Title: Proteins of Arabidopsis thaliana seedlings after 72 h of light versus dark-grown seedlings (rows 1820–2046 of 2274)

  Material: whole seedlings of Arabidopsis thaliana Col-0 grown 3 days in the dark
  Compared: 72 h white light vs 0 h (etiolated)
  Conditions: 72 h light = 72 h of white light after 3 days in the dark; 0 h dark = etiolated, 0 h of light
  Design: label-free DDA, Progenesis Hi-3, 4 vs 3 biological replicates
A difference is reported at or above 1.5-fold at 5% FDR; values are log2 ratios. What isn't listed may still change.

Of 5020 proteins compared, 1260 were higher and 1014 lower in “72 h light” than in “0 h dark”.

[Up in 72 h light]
symbol,description,log2_ratio,consistent_replicates,q
At4g38690,(thale cress) hypothetical protein,+1.1,4/4,0.002
HDT2,Histone deacetylase HDT2,+1.1,4/4,0.001
MSR4,"Peptide methionine sulfoxide reductase A4, chloroplastic",+1.1,4/4,3e-05
LPA1,"Protein LOW PSII ACCUMULATION 1, chloroplastic",+1.1,4/4,0.0009
PEX11D,Peroxisomal membrane protein 11D,+1.1,4/4,0.0009
RPS25B,Small ribosomal subunit protein eS25y,+1.1,4/4,0.006
CP29B,"RNA-binding protein CP29B, chloroplastic",+1.1,4/4,2e-05
EDD1,"Glycine--tRNA ligase, chloroplastic/mitochondrial 2",+1.1,4/4,0.0004
SEC23D,Protein transport protein SEC23 D,+1.1,4/4,0.004
At5g42765,Uncharacterized protein,+1.1,4/4,0.0009
PNSL5,"Photosynthetic NDH subunit of lumenal location 5, chloroplastic",+1.1,4/4,0.0001
CPN10-2,"10 kDa chaperonin 2, chloroplastic",+1.1,4/4,9e-05
ISPD,"2-C-methyl-D-erythritol 4-phosphate cytidylyltransferase, chloroplastic",+1.1,4/4,0.0001
At3g47560,Alpha/beta-Hydrolases superfamily protein,+1.1,4/4,0.001
MES3,Methylesterase 3,+1.1,4/4,0.0004
APS2,ATP sulfurylase 2,+1.1,4/4,0.0008
LTD,Protein LHCP TRANSLOCATION DEFECT,+1.1,4/4,6e-05
TSB1,"Tryptophan synthase beta chain 1, chloroplastic",+1.1,4/4,3e-05
BCAT3,"Branched-chain-amino-acid aminotransferase 3, chloroplastic",+1.1,4/4,0.001
PP16-1,16 kDa phloem protein 1,+1.1,4/4,0.01
UGT85A1,UDP-glycosyltransferase 85A1,+1.1,4/4,0.009
PPA6,"Soluble inorganic pyrophosphatase 6, chloroplastic",+1.1,4/4,0.001
At3g62530,Uncharacterized protein At3g62530,+1.1,4/4,0.004
PGRL1B,"PGR5-like protein 1B, chloroplastic",+1.1,4/4,0.02
RPP1B,Large ribosomal subunit protein P1z,+1.1,4/4,0.001
ACLA-3,ATP-citrate synthase alpha chain protein 3,+1.1,4/4,0.02
DIT1,"Dicarboxylate transporter 1, chloroplastic",+1.1,4/4,0.001
FTSH9/FTSH7,"ATP-dependent zinc metalloprotease FTSH 9, chloroplastic",+1.1,4/4,0.001
At2g34810,Berberine bridge enzyme-like 16,+1.1,4/4,0.03
HO1,"Heme oxygenase 1, chloroplastic",+1.1,4/4,0.004
At4g15630,CASP-like protein 1E1,+1.1,4/4,0.005
AT2G04039.1,,+1.1,4/4,0.02
PPT1,"Phosphoenolpyruvate/phosphate translocator 1, chloroplastic",+1.1,4/4,0.002
At4g13720,Inosine triphosphate pyrophosphatase,+1.0,4/4,0.001
At4g24090,Uncharacterized protein AT4g24090,+1.0,4/4,0.003
RZ1C,Glycine-rich RNA-binding protein RZ1C,+1.0,4/4,0.0002
At3g53180,Nodulin / glutamate-ammonia ligase-like protein,+1.0,4/4,0.009
rpoB,DNA-directed RNA polymerase subunit beta,+1.0,4/4,0.0008
At5g10920,"Argininosuccinate lyase, chloroplastic",+1.0,4/4,0.001
TFCC,Tubulin-folding cofactor C,+1.0,4/4,0.04
ISA3,"Isoamylase 3, chloroplastic",+1.0,4/4,0.04
SGT1A,Protein SGT1 homolog A,+1.0,4/4,0.02
At1g66430,"Probable fructokinase-6, chloroplastic",+1.0,4/4,5e-05
LGALDH,L-galactose dehydrogenase,+1.0,4/4,0.02
CLPT1,"ATP-dependent Clp protease ATP-binding subunit CLPT1, chloroplastic",+1.0,4/4,0.0002
NUDT20,"Nudix hydrolase 20, chloroplastic",+1.0,4/4,0.007
At3g08943,ARM repeat superfamily protein,+1.0,4/4,7e-05
DAPF,"Diaminopimelate epimerase, chloroplastic",+1.0,4/4,0.0002
RPL23A,Large ribosomal subunit protein uL14x/uL14z/uL14y,+1.0,4/4,9e-05
PGI1,"Glucose-6-phosphate isomerase 1, chloroplastic",+1.0,4/4,0.001
At3g24170,"Glutathione reductase, cytosolic",+1.0,4/4,4e-05
PUMPKIN,"Uridylate kinase PUMPKIN, chloroplastic",+1.0,4/4,0.004
At1g21660,AT1G21660 protein,+1.0,4/4,0.0005
PKP1,"Plastidial pyruvate kinase 1, chloroplastic",+1.0,4/4,1e-05
At4g28780,GDSL esterase/lipase At4g28780,+1.0,4/4,0.0008
PDX13,Pyridoxal 5'-phosphate synthase subunit PDX1.3,+1.0,4/4,3e-05
FLAP1,"FLUCTUATING-LIGHT-ACCLIMATION protein 1, chloroplastic",+1.0,4/4,0.005
MSRB2,"Peptide methionine sulfoxide reductase B2, chloroplastic",+1.0,4/4,0.0001
SMC1,Structural maintenance of chromosomes protein 1,+1.0,4/4,0.03
RPL26A,Large ribosomal subunit protein uL24z,+1.0,4/4,9e-05
AT4G09630.1,Transmembrane protein (DUF616),+1.0,4/4,0.01
At1g26160,5'-deoxynucleotidase,+1.0,4/4,0.007
FATA,"Oleoyl-acyl carrier protein thioesterase 1, chloroplastic",+1.0,4/4,0.0006
IMDH3,"3-isopropylmalate dehydrogenase 3, chloroplastic",+1.0,4/4,0.003
FATA2,"Oleoyl-acyl carrier protein thioesterase 2, chloroplastic",+1.0,4/4,0.0005
At2g21385,Uncharacterized protein,+1.0,4/4,0.0002
At3g08030,Uncharacterized protein At3g08030,+1.0,4/4,5e-05
At5g66530,glucose-6-phosphate 1-epimerase,+1.0,4/4,0.0003
GLU2,"Ferredoxin-dependent glutamate synthase 2, chloroplastic",+1.0,4/4,0.003
SOQ1,"Protein SUPPRESSOR OF QUENCHING 1, chloroplastic",+1.0,4/4,0.01
CP29A,"29 kDa ribonucleoprotein, chloroplastic",+1.0,4/4,0.0005
DHDPS2/DHDPS1,"4-hydroxy-tetrahydrodipicolinate synthase 2, chloroplastic",+1.0,4/4,0.0001
RPS6B/RPS6A,Small ribosomal subunit protein eS6y,+1.0,4/4,3e-05
At1g64710,Alcohol dehydrogenase-like 4,+1.0,4/4,0.0009
EMB1467,"NADH dehydrogenase [ubiquinone] iron-sulfur protein 1, mitochondrial",+1.0,4/4,2e-05
DHAD,"Dihydroxy-acid dehydratase, chloroplastic",+1.0,4/4,0.001
At5g02890,HXXXD-type acyl-transferase family protein,+1.0,4/4,0.006
At4g15545,Uncharacterized protein At4g15545,+1.0,4/4,0.05
KAS1,"3-oxoacyl-[acyl-carrier-protein] synthase I, chloroplastic",+1.0,4/4,0.01
GGR,"Heterodimeric geranylgeranyl pyrophosphate synthase small subunit, chloroplastic",+1.0,4/4,0.02
At1g67280,"Probable lactoylglutathione lyase, chloroplastic",+1.0,4/4,0.0004
AT1G17100.1,,+1.0,4/4,0.002
At1g55090,Glutamine-dependent NAD(+) synthetase,+1.0,4/4,0.002
At3g18240,Small ribosomal subunit protein mS35 mitochondrial conserved domain-containing protein,+1.0,4/4,0.04
NAP1;1,Nucleosome assembly protein 1;1,+1.0,4/4,0.0003
AT5G17710.1,,+1.0,4/4,0.0006
At3g47000,Glycosyl hydrolase family protein,+1.0,4/4,0.003
DRT112,"Plastocyanin major isoform, chloroplastic",+1.0,4/4,0.0001
At1g77060,"Carboxyvinyl-carboxyphosphonate phosphorylmutase, chloroplastic",+1.0,4/4,0.01
XERO2,Dehydrin Xero 2,+1.0,4/4,0.04
PUR2,"Phosphoribosylamine--glycine ligase, chloroplastic",+1.0,4/4,0.004
AT4G30720.1,,+1.0,4/4,0.002
At5g22620,Probable 2-carboxy-D-arabinitol-1-phosphatase,+1.0,4/4,0.02
At2g22230,3-hydroxyacyl-[acyl-carrier-protein] dehydratase,+1.0,4/4,0.0003
PIP,Proline iminopeptidase,+1.0,4/4,0.0002
PK,Pyridoxal kinase,+1.0,4/4,0.0005
At3g02320,tRNA (guanine(26)-N(2))-dimethyltransferase 2,+1.0,4/4,0.01
PAT1,Protein PAT1 homolog,+1.0,4/4,0.006
ABCB27,ABC transporter B family member 27,+1.0,4/4,0.03
At5g57120,Srp40 C-terminal domain-containing protein,+1.0,4/4,0.0008
RNJ,Ribonuclease J,+1.0,4/4,0.004
PAT,Bifunctional aspartate aminotransferase and glutamate/aspartate-prephenate aminotransferase,+1.0,4/4,0.04
NRPB2,DNA-directed RNA polymerase II subunit 2,+1.0,4/4,0.01
GFA2,"Chaperone protein dnaJ GFA2, mitochondrial",+0.9,4/4,0.001
ALPHA-ADR,AP-2 complex subunit alpha-1,+0.9,4/4,0.005
FAX2,"Protein FATTY ACID EXPORT 2, chloroplastic",+0.9,4/4,0.002
PFP-ALPHA1,Pyrophosphate--fructose 6-phosphate 1-phosphotransferase subunit alpha 1,+0.9,4/4,0.0001
RAD52-2,"DNA repair RAD52-like protein 2, chloroplastic",+0.9,4/4,0.001
RH14/RH40/RH46,DEAD-box ATP-dependent RNA helicase 14,+0.9,4/4,0.03
KTI4,Kunitz trypsin inhibitor 4,+0.9,4/4,0.002
At3g59980,(thale cress) hypothetical protein,+0.9,4/4,0.0001
HEMC,"Porphobilinogen deaminase, chloroplastic",+0.9,4/4,0.003
FOLD4,"Bifunctional protein FolD 4, chloroplastic",+0.9,4/4,0.0003
At3g03980,"NADPH-dependent aldehyde reductase-like protein, chloroplastic",+0.9,4/4,0.008
CLPP3,"ATP-dependent Clp protease proteolytic subunit 3, chloroplastic",+0.9,4/4,0.04
AKR2A,Ankyrin repeat domain-containing protein 2A,+0.9,4/4,0.002
At5g66720,Probable protein phosphatase 2C 80,+0.9,4/4,0.0007
RPL24A/RPL24B,Large ribosomal subunit protein eL24z,+0.9,4/4,0.001
At1g29530,At1g29530,+0.9,4/4,0.01
BASS2,"Sodium/pyruvate cotransporter BASS2, chloroplastic",+0.9,4/4,0.04
ESM1,GDSL esterase/lipase ESM1,+0.9,4/4,4e-05
PDS,"15-cis-phytoene desaturase, chloroplastic/chromoplastic",+0.9,4/4,0.002
CPN20,"20 kDa chaperonin, chloroplastic",+0.9,4/4,5e-05

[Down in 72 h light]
symbol,protein_name,log2_ratio,consistent_replicates,q
UGD3,UDP-glucose 6-dehydrogenase 3,-0.7,4/4,0.0003
GCD1,Small ribosomal subunit protein mS75,-0.7,4/4,0.01
At5g23830,MD-2-related lipid-recognition domain-containing protein,-0.7,4/4,0.0004
At1g69460,Transmembrane emp24 domain-containing protein p24delta10,-0.7,4/4,0.002
VPS29,Vacuolar protein sorting-associated protein 29,-0.7,4/4,0.03
At2g47380/At3g62400,Probable cytochrome c oxidase subunit 5C-1,-0.7,4/4,0.0005
LPAT2,1-acyl-sn-glycerol-3-phosphate acyltransferase 2,-0.7,4/4,0.007
RABA2C,Ras-related protein RABA2c,-0.7,4/4,0.0007
RABB1C,Ras-related protein RABB1c,-0.7,4/4,0.004
PER62,Peroxidase 62,-0.7,4/4,0.005
AT3G12480.1,,-0.7,4/4,0.04
UGP2,UTP--glucose-1-phosphate uridylyltransferase 2,-0.7,4/4,0.0002
RAF24,RAF-like serine/threonine-protein kinase 24,-0.7,4/4,0.02
CML20,Probable calcium-binding protein CML20,-0.7,4/4,0.03
At1g20970,Calponin-like domain protein,-0.7,4/4,0.0003
At1g02080,Uncharacterized protein At1g02080,-0.7,4/4,0.006
BIG3,Brefeldin A-inhibited guanine nucleotide-exchange protein 3,-0.7,4/4,0.007
RPS9M,Small ribosomal subunit protein uS9m,-0.7,4/4,0.04
MVD2,"Diphosphomevalonate decarboxylase MVD2, peroxisomal",-0.7,4/4,0.004
AT5G63620.1,,-0.7,4/4,0.03
UBA2,Ubiquitin-activating enzyme E1 2,-0.7,4/4,0.005
GSDA,Guanosine deaminase,-0.7,4/4,0.0001
At4g12130,"Putative transferase At4g12130, mitochondrial",-0.7,4/4,0.001
MSL9,Mechanosensitive ion channel protein 9,-0.7,4/4,0.02
EBP2,Probable rRNA-processing protein EBP2 homolog,-0.7,4/4,0.02
At5g43830,DUF3700 domain-containing protein,-0.7,4/4,0.007
CAD5,Cinnamyl alcohol dehydrogenase 5,-0.7,4/4,0.01
SDH5,"Succinate dehydrogenase subunit 5, mitochondrial",-0.7,4/4,0.002
At1g11480,Eukaryotic translation initiation factor-like protein,-0.7,4/4,0.001
RAD23A,Probable ubiquitin receptor RAD23a,-0.7,4/4,0.02
LACS6,"Long chain acyl-CoA synthetase 6, peroxisomal",-0.7,4/4,0.01
At2g33840,"Tyrosine--tRNA ligase 1, cytoplasmic",-0.7,4/4,0.001
RABE1D,Ras-related protein RABE1d,-0.7,4/4,0.009
XDH1/XDH2,Xanthine dehydrogenase 1,-0.7,4/4,0.01
FPS1,"Farnesyl pyrophosphate synthase 1, mitochondrial",-0.7,4/4,0.0005
At1g70190,F20P5.9 protein,-0.7,4/4,0.04
Mge1,"GrpE protein homolog 1, mitochondrial",-0.7,4/4,0.004
At1g20760,Uncharacterized protein At1g20760,-0.7,4/4,0.001
DRP1A,Phragmoplastin DRP1A,-0.7,4/4,0.01
ACBP6,Acyl-CoA-binding domain-containing protein 6,-0.7,4/4,0.0004
TUBB9,Tubulin beta-9 chain,-0.7,4/4,0.004
PATL1,Patellin-1,-0.7,4/4,0.02
At4g27585,Band 7 domain-containing protein,-0.7,4/4,0.01
At4g15390,HSR201 like protein,-0.7,4/4,0.02
VTL5,Vacuolar iron transporter homolog 2.1,-0.6,4/4,0.04
CKS1,Cyclin-dependent kinases regulatory subunit 1,-0.6,4/4,0.001
At1g44835,YbaK/aminoacyl-tRNA synthetase-associated domain-containing protein,-0.6,4/4,0.003
PUMP1,Mitochondrial uncoupling protein 1,-0.6,4/4,0.0005
MAG5,Protein transport protein SEC16A homolog,-0.6,4/4,0.01
ADH1,Alcohol dehydrogenase class-P,-0.6,4/4,0.0006
SEC24A,Protein transport protein SEC24 A,-0.6,4/4,0.009
RH6,DEAD-box ATP-dependent RNA helicase 6,-0.6,4/4,0.002
AT3G23570.1,,-0.6,4/4,0.001
NRPB3/NRPD3B,"DNA-directed RNA polymerases II, IV and V subunit 3",-0.6,4/4,0.006
TRX2,Thioredoxin H2,-0.6,4/4,0.01
PIP2-2,Aquaporin PIP2-2,-0.6,4/4,0.005
ACX1,Peroxisomal acyl-coenzyme A oxidase 1,-0.6,4/4,0.01
ERD7,"Protein EARLY-RESPONSIVE TO DEHYDRATION 7, chloroplastic",-0.6,4/4,0.01
PUX5,Plant UBX domain-containing protein 5,-0.6,4/4,0.002
At1g07210,Small ribosomal subunit protein bS18c,-0.6,4/4,0.009
At1g63660,GMP synthase [glutamine-hydrolyzing],-0.6,4/4,0.01
U2B'',U2 small nuclear ribonucleoprotein B'',-0.6,4/4,0.0008
CSN7,COP9 signalosome complex subunit 7,-0.6,4/4,0.001
RGGC,RGG repeats nuclear RNA binding protein C,-0.6,4/4,0.004
At5g16450,Putative 4-hydroxy-4-methyl-2-oxoglutarate aldolase 2,-0.6,4/4,0.002
KOR/At2g32990/At3g43860,Endoglucanase 25,-0.6,4/4,0.009
VDAC1,Mitochondrial outer membrane protein porin 1,-0.6,4/4,0.01
JAL34,Jacalin-related lectin 34,-0.6,4/4,0.001
RABH1B/RABH1D/RABH1C,Ras-related protein RABH1b,-0.6,4/4,0.001
AT5G66860.1,,-0.6,4/4,0.02
At1g76010,Uncharacterized protein At1g76010,-0.6,4/4,0.02
PUX1,Plant UBX domain-containing protein 1,-0.6,4/4,0.01
RBG3,"Glycine-rich RNA-binding protein 3, mitochondrial",-0.6,4/4,0.0009
AT1G54090.1,,-0.6,4/4,0.003
CID6,Polyadenylate-binding protein-interacting protein 6,-0.6,4/4,0.005
AT1G49670.2,,-0.6,4/4,0.006
PCK1,Phosphoenolpyruvate carboxykinase (ATP) 1,-0.6,4/4,0.01
PEPR1,Leucine-rich repeat receptor-like protein kinase PEPR1,-0.6,4/4,0.05
CLPR4,"ATP-dependent Clp protease proteolytic subunit-related protein 4, chloroplastic",-0.6,4/4,0.0004
EXL2,Protein EXORDIUM-like 2,-0.6,4/4,0.001
ENO3,Cytosolic enolase 3,-0.6,4/4,0.003
GRXC2,Glutaredoxin-C2,-0.6,4/4,0.001
OPR2,12-oxophytodienoate reductase 2,-0.6,4/4,0.003
DRG3,Developmentally-regulated G-protein 3,-0.6,4/4,0.02
MFDX1,"Adrenodoxin-like protein 1, mitochondrial",-0.6,4/4,0.01
CSD2,"Superoxide dismutase [Cu-Zn] 2, chloroplastic",-0.6,4/4,0.003
MPPbeta,"Probable mitochondrial-processing peptidase subunit beta, mitochondrial",-0.6,4/4,0.0006
At3g22845,Transmembrane emp24 domain-containing protein p24beta3,-0.6,4/4,0.004
At2g31490,At2g31490,-0.6,4/4,0.0005
TSN2,Ribonuclease TUDOR 2,-0.6,4/4,0.002
RABG3D,Ras-related protein RABG3d,-0.6,4/4,0.003
At3g58450,(thale cress) hypothetical protein,-0.6,4/4,0.002
ACLB-2,ATP-citrate synthase beta chain protein 2,-0.6,4/4,0.001
QUA2,Probable pectin methyltransferase QUA2,-0.6,4/4,0.04
PME17,Probable pectinesterase/pectinesterase inhibitor 17,-0.6,4/4,0.01
PRF2,Profilin-2,-0.6,4/4,0.008
At3g62810,(thale cress) hypothetical protein,-0.6,4/4,0.002
PBG1,Proteasome subunit beta type-4,-0.6,4/4,0.03
ASNAP2/ASNAP1,Alpha-soluble NSF attachment protein 2,-0.6,4/4,0.01
METK4,S-adenosylmethionine synthase 4,-0.6,4/4,0.0006
CKA3/CKA1,Casein kinase II subunit alpha-3,-0.6,4/4,0.01
RABG3E,Ras-related protein RABG3e,-0.6,4/4,0.002
P4H2,Prolyl 4-hydroxylase 2,-0.6,4/4,0.001
BXL4,Beta-D-xylosidase 4,-0.6,4/4,0.008